Obg-like ATPase 1 (SPAC27E2.03c), Schizosaccharomyces pombe [O13998]

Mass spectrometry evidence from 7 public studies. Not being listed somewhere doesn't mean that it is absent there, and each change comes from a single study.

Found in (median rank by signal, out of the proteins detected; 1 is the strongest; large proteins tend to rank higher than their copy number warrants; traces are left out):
cultured cells  no. 210 of 1800 (4 studies, 200 to 220)

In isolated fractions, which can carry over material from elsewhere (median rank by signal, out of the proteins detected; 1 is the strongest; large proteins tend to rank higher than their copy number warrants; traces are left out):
cultured cells, culture medium  no. 670 of 2800 (1 study)

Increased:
culture medium of Schizosaccharomyces pombe cells grown in defined synthetic medium for 12 h; phosphate starvation for 12 h vs phosphate-replete medium: 2.9× (n=3)

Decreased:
Schizosaccharomyces pombe whole-cell lysates; phosphate-free medium for 4 h vs before starvation: 1.3×
Schizosaccharomyces pombe whole-cell lysates; phosphate-free medium for 8 h vs before starvation: 1.8×
Schizosaccharomyces pombe whole-cell lysates; phosphate-free medium for 12 h vs before starvation: 2×
Schizosaccharomyces pombe whole-cell lysates; phosphate-free medium for 24 h vs before starvation: 2.4×

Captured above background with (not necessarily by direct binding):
anti-GFP pull-downs from fission yeast cells; Hap2-GFP pull-down vs untagged control: 4.7× (n=3)